== GATA-type zinc finger protein 1 (Zglp1) in Mus musculus ==

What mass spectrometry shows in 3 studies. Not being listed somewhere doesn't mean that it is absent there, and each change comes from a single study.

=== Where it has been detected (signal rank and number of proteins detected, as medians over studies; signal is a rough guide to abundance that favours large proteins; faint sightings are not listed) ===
- spermatocytes	rank 3500 of 7000 (1 study)
- testis	rank 5600 of 9600 (2 studies, 3800 to 7400)

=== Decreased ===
- zygotene vs leptotene spermatocytes, in sorted male germ cells from mouse testis: 2.3x (n=3)
- early pachytene vs zygotene spermatocytes, in sorted male germ cells from mouse testis: 2x (n=3)